Title: Apis mellifera Beta-hexosaminidase (LOC726818)

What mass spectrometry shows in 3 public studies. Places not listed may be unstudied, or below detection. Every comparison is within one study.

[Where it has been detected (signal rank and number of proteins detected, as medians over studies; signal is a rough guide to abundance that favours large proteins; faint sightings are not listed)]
- sperm [#440 of 3400 (1 study)]
- venom [#200 of 450 (1 study)]
- whole body [#530 of 1700 (1 study)]